# Sus scrofa IFIT3 Interferon induced protein with tetratricopeptide repeats 3 [A0A5K1UFA2]

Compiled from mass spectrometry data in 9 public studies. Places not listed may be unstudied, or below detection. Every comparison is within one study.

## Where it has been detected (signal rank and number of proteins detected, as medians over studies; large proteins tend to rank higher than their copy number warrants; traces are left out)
- endometrium	#680 of 5100 (1 study)
- ileal contents	#160 of 270 (1 study)
- jejunum (Sus scrofa domesticus with Porcine epidemic diarrhea virus)	#720 of 1300 (1 study)
- jejunum	#770 of 1300 (1 study)
- lung	#2100 of 4600 (1 study)
- lung lower lobe	#1800 of 3200 (1 study)
- lung	#2700 of 6100 (1 study)
- lung upper lobe	#1900 of 2900 (1 study)
- heart left ventricle	#2300 of 3500 (1 study)
- pituitary gland	#3600 of 6400 (1 study)

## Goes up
- liver of 3-day-old wild-type piglets; born to hyperglycemic mothers vs born to normoglycemic mothers: 2.6-fold (n=9)